## Homo sapiens RNA polymerase II subunit A C-terminal domain phosphatase SSU72 (SSU72) (entries 1 to 241 of 483)

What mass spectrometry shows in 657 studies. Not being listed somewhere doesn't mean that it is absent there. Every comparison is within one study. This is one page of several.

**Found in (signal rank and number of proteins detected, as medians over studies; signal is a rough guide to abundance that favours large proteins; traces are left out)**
  pelvis bone marrow: rank 770 of 5500 (1 study)
  vertebra bone marrow: rank 770 of 5400 (1 study)
  IMR-90 cells: rank 1100 of 7500 (1 study)
  blastocyst: rank 1000 of 5800 (1 study)
  Flp-In T-REx 293 cells: rank 1400 of 8300 (1 study)
  MD55A3 cells: rank 1300 of 7700 (1 study)
  OV81.2 cells: rank 1300 of 7200 (1 study)
  Merkel cell carcinoma xenograft tumor (Homo sapiens with Mus musculus): rank 1800 of 11000 (1 study)
  mobilized peripheral blood CD34+ cells: rank 1900 of 8300 (1 study)
  leukemic stem/progenitor cells: rank 1900 of 7800 (1 study)
  neural stem cells: rank 2000 of 8400 (2 studies, 1800 to 2200)
  lymphoma cell lines: rank 2100 of 9100 (1 study)
  H1299 cells: rank 1900 of 7300 (3 studies, 1600 to 2100)
  Ramos cells: rank 1800 of 6600 (3 studies, 1300 to 2600)
  Hep3B2.1-7 cells: rank 1800 of 6600 (1 study)
  SK-MEL-2 cells: rank 1900 of 6600 (1 study)
  iPSC-derived macrophages: rank 2200 of 9100 (1 study)
  EA.hy926 cells: rank 2100 of 7900 (2 studies, 2000 to 2200)
  lung microvascular endothelial cells: rank 1600 of 4600 (1 study)
  hematopoietic stem cells: rank 1400 of 3500 (1 study)
  SUM159PT cells: rank 1900 of 6400 (3 studies, 1300 to 3600)
  OCI-AML3 cells: rank 1600 of 4300 (3 studies, 740 to 2300)
  D283 Med cells: rank 2400 of 9600 (1 study)
  HMy2.C1R cells: rank 2200 of 7700 (1 study)
  colon cancer cells: rank 1900 of 6100 (1 study)
  AC16 cells (Homo sapiens with Severe acute respiratory syndrome coronavirus 2): rank 1600 of 4400 (1 study)
  A2780 cells: rank 2100 of 7300 (3 studies, 1400 to 2300)
  Kasumi-1 cells: rank 1800 of 5200 (2 studies, 1400 to 2200)
  skin fibroblasts: rank 2200 of 7300 (2 studies, 2100 to 2200)
  1321N1 cells: rank 2600 of 11000 (1 study)
  melanoma cells: rank 2200 of 7400 (1 study)
  HEK293 Flp-In cells: rank 2400 of 8400 (1 study)
  trophectoderm-like cells: rank 2400 of 8600 (1 study)
  MEG-01 cells: rank 2200 of 7300 (2 studies, 1900 to 2600)
  NBL-S cells: rank 1600 of 3900 (1 study)
  RPMI-8226 cells: rank 2100 of 6200 (2 studies, 1800 to 2400)
  U251 cells: rank 2200 of 6600 (2 studies, 1900 to 2400)
  Jurkat cells: rank 2100 of 6500 (14 studies, middle half 1700 to 2700)
  LPS141 cells: rank 2200 of 6600 (1 study)
  hESC-derived organoids: rank 2300 of 7200 (1 study)
  EGI-1 cells: rank 2100 of 5800 (1 study)
  OKF6/TERT1 cells: rank 1700 of 4100 (1 study)
  BeWo b30 cells: rank 1700 of 4000 (1 study)
  H441 cells: rank 2400 of 7700 (2 studies, 2300 to 2500)
  aortic smooth muscle cells: rank 2000 of 5300 (1 study)
  U1 cells (Homo sapiens with Human immunodeficiency virus 1): rank 2200 of 6400 (1 study)
  SK-N-BE(2)-C cells: rank 1900 of 4700 (1 study)
  SNU-423 cells: rank 2200 of 6600 (1 study)
  LS180 cells: rank 2900 of 11000 (1 study)
  neurons: rank 2100 of 5800 (1 study)
  KM12L4a cells: rank 2100 of 5600 (1 study)
  H460 cells: rank 2200 of 6500 (1 study)
  EBC-1 cells: rank 2000 of 5000 (2 studies, 1600 to 2300)
  T-ALL cells: rank 2400 of 7500 (1 study)
  cancer cell lines: rank 2300 of 6900 (2 studies, 1700 to 2900)
  PANC-1 and stellate cell co-culture: rank 1300 of 2200 (1 study)
  mammary epithelial and breast cancer cell lines: rank 1800 of 4300 (1 study)
  double-positive cells: rank 2100 of 5800 (1 study)
  HCC1937 cells: rank 1800 of 4100 (1 study)
  22Rv1 cells: rank 2000 of 5000 (6 studies, 1500 to 3300)
  NIH:OVCAR-3 cells: rank 2000 of 4900 (1 study)
  UT-7 cells: rank 2200 of 5900 (1 study)
  iPSC-derived midbrain progenitor cells: rank 2300 of 6700 (1 study)
  kidney: rank 2300 of 6400 (1 study)
  NCI-H660 cells: rank 2800 of 9500 (1 study)
  SNU-387 cells: rank 2300 of 6300 (2 studies, 1600 to 3000)
  BT-474 cells: rank 2300 of 6100 (3 studies, 1800 to 4100)
  A375R cells: rank 2200 of 5600 (1 study)
  NCI-H2030 cells: rank 2200 of 5600 (2 studies, 1700 to 2700)
  HEK293T cells (Homo sapiens with Severe acute respiratory syndrome coronavirus 2): rank 2100 of 5200 (1 study)
  MFM223 and MDA-MB-231 cells: rank 2500 of 6900 (1 study)
  K562 cells: rank 2300 of 6100 (21 studies, middle half 1800 to 2800)
  HEK293T cells: rank 2300 of 5800 (33 studies, middle half 2000 to 3000)
  coronary artery endothelial cells: rank 2100 of 4800 (2 studies, 1900 to 2200)
  kidney organoids: rank 1800 of 3500 (1 study)
  medulloblastoma tumor: rank 2700 of 8300 (1 study)
  naive pluripotent stem cells: rank 2000 of 4300 (1 study)
  PC-3 cells: rank 2500 of 7200 (6 studies, 1900 to 3500)
  microglia: rank 2600 of 7200 (1 study)
  head and neck squamous cell carcinoma tumor: rank 2900 of 9200 (1 study)
  EOL-1 cells: rank 2300 of 5900 (1 study)
  telencephalic organoids: rank 2300 of 5900 (1 study)
  imBMEP-A cells: rank 1800 of 3500 (1 study)
  NB4 cells: rank 2100 of 4900 (2 studies, 2000 to 2300)
  Huh7 xenograft tumor (Homo sapiens with Mus musculus): rank 2000 of 4400 (1 study)
  U937 cells: rank 2300 of 5800 (5 studies, 2300 to 4100)
  MV4-11 cells: rank 2400 of 6300 (6 studies, 1400 to 4100)
  OCI-AML5 cells: rank 2300 of 5900 (1 study)
  SET-2 cells: rank 2400 of 5900 (1 study)
  ML-2 cells: rank 2300 of 5800 (1 study)
  AML cells: rank 2300 of 5800 (4 studies, 2100 to 3600)
  RC-K8 cells: rank 2700 of 7800 (1 study)
  PLB-985 cells: rank 2400 of 5900 (1 study)
  skin organoid epidermis: rank 2600 of 7100 (1 study)
  OCI-Ly1 cells: rank 2800 of 7900 (1 study)
  pluripotent stem cells: rank 2400 of 5600 (1 study)
  A549-ACE2 cells (Homo sapiens with Severe acute respiratory syndrome-related coronavirus): rank 2400 of 5700 (1 study)
  SK-MEL-28 cells: rank 3300 of 11000 (1 study)
  SQ20B cells: rank 1800 of 3200 (1 study)
  T cells: rank 1900 of 3700 (4 studies, 1600 to 2900)
  LS174T cells: rank 2400 of 6000 (1 study)
  HFFF-TERT fibroblasts (Homo sapiens with human cytomegalovirus): rank 2400 of 5800 (1 study)
  LN-18 cells: rank 1500 of 2300 (1 study)
  THP-1 cells: rank 2400 of 5900 (11 studies, middle half 2100 to 2700)
  JSQ-3 cells: rank 1800 of 3300 (1 study)
  IGROV1 cells: rank 2300 of 5200 (1 study)
  medulloblastoma: rank 2800 of 7700 (2 studies, 2700 to 2900)
  NT2-D1 cells: rank 2200 of 4800 (1 study)
  SIG-M5 cells: rank 2500 of 5800 (1 study)
  T-REx-293 cells: rank 2700 of 7100 (2 studies, 2400 to 3000)
  ES-2 cells: rank 2300 of 4800 (1 study)
  SNU-C5 cells (Homo sapiens with Escherichia coli): rank 3100 of 9100 (1 study)
  MIA PaCa-2 cells: rank 2500 of 6100 (9 studies, middle half 2300 to 3100)
  A549 cells (Homo sapiens with Influenza A virus): rank 3000 of 8600 (3 studies, 1900 to 3800)
  HEK293 cells: rank 2600 of 6400 (41 studies, middle half 2200 to 3100)
  aortic endothelial cells: rank 3000 of 8600 (1 study)
  SD-1 cells: rank 2500 of 5700 (1 study)
  Flp-In 293 cells: rank 2900 of 7700 (1 study)
  SW480 cells: rank 2700 of 6900 (7 studies, 2200 to 4500)
  cholangiocytes: rank 2800 of 7500 (1 study)
  CD4+ T cells: rank 2900 of 7700 (2 studies, 2500 to 3400)
  NCI-H23 cells: rank 2600 of 6100 (2 studies, 1100 to 4000)
  HCT116 cells: rank 2600 of 6000 (24 studies, middle half 2300 to 3100)
  HEL92.1.7 cells: rank 2500 of 5800 (1 study)
  LP-1 cells: rank 3000 of 8100 (1 study)
  PL-21 cells: rank 2500 of 5700 (1 study)
  dermal fibroblasts: rank 2600 of 6200 (4 studies, 1600 to 3700)
  T47D cells: rank 2400 of 5300 (4 studies, 2000 to 4700)
  neural progenitor cells: rank 2900 of 7300 (3 studies, 2000 to 3700)
  OVSAHO cells: rank 2400 of 5000 (1 study)
  HMC3 cells: rank 3000 of 8100 (2 studies, 2700 to 3300)
  MUTZ-3 cells: rank 2200 of 4200 (1 study)
  Huh-7 Lunet cells: rank 1700 of 2700 (1 study)
  JHOC-5 cells: rank 2800 of 6900 (2 studies, 2600 to 2900)
  Calu-3 cells: rank 2900 of 7400 (2 studies, 2800 to 3000)
  A549-ACE2 cells (Homo sapiens with Severe acute respiratory syndrome coronavirus 2): rank 2500 of 5400 (2 studies, 2300 to 2700)
  kidney endothelial cells: rank 3100 of 8500 (1 study)
  brain endothelial cells: rank 3100 of 8500 (1 study)
  HAP1 cells: rank 2800 of 7100 (11 studies, middle half 2500 to 2900)
  RS4;11 cells: rank 2600 of 5800 (1 study)
  RD cells: rank 3000 of 7700 (2 studies, 2400 to 3600)
  BE(2)-C cells: rank 2500 of 5400 (2 studies, 1800 to 3200)
  iPSC-derived cardiomyocyte differentiation culture: rank 2200 of 4400 (1 study)
  Calu-3 cells (Homo sapiens with Severe acute respiratory syndrome coronavirus 2): rank 2900 of 7500 (2 studies, 2900 to 3000)
  jejunal enteroids: rank 2800 of 6700 (1 study)
  pancreatic cancer cells: rank 2900 of 7000 (2 studies, 2000 to 3700)
  Ewing sarcoma xenograft tumors (Homo sapiens with Mus musculus): rank 2600 of 5600 (1 study)
  A549-ACE2 cells: rank 2500 of 5400 (2 studies, 2300 to 2800)
  ACH-3P cells: rank 1700 of 2600 (1 study)
  A431 cells: rank 3000 of 7900 (3 studies, 2300 to 4200)
  iPSC-derived endothelial cells: rank 2800 of 6700 (1 study)
  AC16 cells: rank 2800 of 6500 (2 studies, 2600 to 3000)
  KG-1a cells: rank 2700 of 6000 (1 study)
  mesenchymal stem cells: rank 3000 of 7500 (1 study)
  SK-OV-3 cells: rank 2400 of 4800 (3 studies, 1400 to 2700)
  OV231 cells: rank 2900 of 7200 (1 study)
  prostate cancer cells: rank 3200 of 8400 (2 studies, 2800 to 3500)
  KG-1 cells: rank 2700 of 6000 (1 study)
  iPSC-derived myoblasts: rank 2600 of 5700 (1 study)
  SK-MEL-147 cells: rank 3100 of 8000 (1 study)
  HEL cells: rank 2600 of 5500 (1 study)
  astrocytes (Homo sapiens with Human immunodeficiency virus 1 with Severe acute respiratory syndrome coronavirus 2): rank 2600 of 5600 (1 study)
  BT40 cells: rank 2400 of 4600 (1 study)
  H9 embryonic stem cells: rank 2400 of 4600 (1 study)
  liver endothelial cells: rank 3200 of 8400 (1 study)
  iPS cells: rank 3000 of 7100 (2 studies, 2500 to 3500)
  Ewing sarcoma cells: rank 3000 of 7300 (1 study)
  THP-1 macrophages: rank 2600 of 5500 (3 studies, 2000 to 2700)
  OPM-2 cells: rank 3200 of 8100 (1 study)
  naive T cells: rank 2600 of 5400 (1 study)
  HaCaT cells: rank 3300 of 8400 (3 studies, 3100 to 3500)
  SaOS-2 cells: rank 2600 of 5400 (2 studies, 2300 to 2900)
  iPSC-derived cardiomyocytes: rank 2900 of 6500 (3 studies, 2300 to 3400)
  lung endothelial cells: rank 3300 of 8500 (1 study)
  HL-60 cells: rank 2700 of 5500 (4 studies, 1200 to 2900)
  A549-hACE2 cells: rank 2900 of 6700 (1 study)
  BLM cells: rank 3200 of 7700 (1 study)
  brain organoids (Homo sapiens with Oropouche virus): rank 2600 of 5200 (1 study)
  BJ-5ta cells: rank 2900 of 6400 (1 study)
  CD34+ hematopoietic stem/progenitor cells: rank 3000 of 7000 (1 study)
  iPSC-derived midbrain dopaminergic neurons: rank 3000 of 6800 (2 studies, 2100 to 3800)
  MOLM-13 cells: rank 2800 of 5800 (3 studies, 880 to 3800)
  SNU-C5 cells: rank 3200 of 8000 (1 study)
  cardiac endothelial cells: rank 3300 of 8400 (1 study)
  A375 cells: rank 2800 of 6200 (10 studies, middle half 2700 to 2900)
  Mono-Mac-6 cells: rank 2800 of 6000 (1 study)
  A549-hACE2 cells (Homo sapiens with Severe acute respiratory syndrome coronavirus 2): rank 3000 of 6700 (1 study)
  U-87 MG cells: rank 3200 of 7900 (2 studies, 3200 to 3300)
  induced pluripotent stem cells: rank 3200 of 7800 (13 studies, middle half 2100 to 3800)
  AMO-1 cells: rank 2700 of 5300 (1 study)
  MCF-7 cells: rank 2900 of 6400 (18 studies, middle half 2500 to 3900)
  MDA-MB-231 cells: rank 2700 of 5400 (20 studies, middle half 2400 to 3200)
  cerebral organoids: rank 2900 of 6100 (7 studies, 1400 to 4000)
  KM12 cells: rank 2700 of 5500 (2 studies, 2200 to 3300)
  OECM-1 cells: rank 3000 of 6700 (1 study)
  A549 cells (Homo sapiens with Severe acute respiratory syndrome coronavirus 2): rank 2500 of 4500 (3 studies, 1700 to 3300)
  astrocytes (Homo sapiens with Severe acute respiratory syndrome coronavirus 2): rank 2800 of 5600 (1 study)
  HK-2 cells (Homo sapiens with Severe acute respiratory syndrome coronavirus 2): rank 2400 of 4300 (1 study)
  KURAMOCHI cells: rank 2600 of 5100 (1 study)
  SUP-T1 cells: rank 2100 of 3100 (1 study)
  LX-2 cells: rank 3200 of 7300 (2 studies, 2600 to 3700)
  CD8+ T cells: rank 2000 of 2900 (1 study)
  blood outgrowth endothelial cells: rank 3400 of 8300 (1 study)
  LNCaP cells: rank 3000 of 6400 (4 studies, 2500 to 3900)
  teratoma: rank 2200 of 3400 (1 study)
  MO3.13 cells: rank 2100 of 3200 (1 study)
  NALM-6 cells: rank 3400 of 8100 (1 study)
  hTERT RPE-1 cells: rank 3300 of 7800 (2 studies, 2400 to 4200)
  HLE-B3 cells: rank 2600 of 4600 (1 study)
  A549 cells: rank 3100 of 6700 (22 studies, middle half 2200 to 3400)
  PeTa cells: rank 2300 of 3700 (1 study)
  HMEC-1 cells: rank 2200 of 3300 (1 study)
  MM6 cells: rank 2900 of 5900 (1 study)
  chronic lymphocytic leukemia cells: rank 2400 of 4000 (2 studies, 2300 to 2400)
  293T cells (Homo sapiens with Severe acute respiratory syndrome coronavirus 2): rank 3300 of 7600 (1 study)
  UM-UC-3 cells: rank 2400 of 4100 (2 studies, 1900 to 3000)
  MDA-MB-415 cells: rank 2400 of 4000 (1 study)
  KARPAS-45 cells: rank 2200 of 3400 (1 study)
  OVCAR-3 cells: rank 3500 of 8700 (2 studies, 2300 to 4800)
  HepG2 cells: rank 3100 of 6400 (18 studies, middle half 2500 to 4000)
  HUVEC-CS cells: rank 2900 of 5900 (1 study)
  WaGa cells (Homo sapiens with Merkel cell polyomavirus): rank 2500 of 4200 (1 study)
  SK-MEL-239 cells: rank 2600 of 4700 (1 study)
  SW1990 cells: rank 3200 of 7000 (1 study)
  glioblastoma cells: rank 3600 of 8700 (2 studies, 2700 to 4500)
  osteosarcoma cells: rank 3200 of 7100 (1 study)
  293T cells: rank 3300 of 7600 (1 study)
  KM12SM cells: rank 3100 of 6700 (1 study)
  Huh7 cells (Homo sapiens with Severe acute respiratory syndrome coronavirus 2): rank 3000 of 5900 (2 studies, 2300 to 3600)
  fibroblasts: rank 3200 of 6800 (3 studies, 2000 to 4700)
  memory T cells: rank 2900 of 5500 (1 study)
  keratinocytes: rank 2500 of 4100 (2 studies, 2400 to 2500)
  KM12C cells: rank 3200 of 6800 (1 study)
  THP-1 cells (Homo sapiens with Semliki Forest virus): rank 2700 of 4900 (1 study)
  MM.1S cells: rank 2900 of 5600 (8 studies, middle half 2300 to 3000)
  SH-SY5Y cells: rank 3400 of 7500 (12 studies, middle half 2600 to 4000)
  tumor pericytes: rank 2900 of 5600 (1 study)
  SKM-1 cells: rank 3000 of 6000 (1 study)
  SK-N-BE(2) cells: rank 3200 of 6800 (2 studies, 2600 to 3900)
  brain microvascular endothelial cells: rank 3200 of 6500 (2 studies, 2700 to 3600)
  Panc-1 cells: rank 3200 of 6600 (5 studies, 1400 to 4100)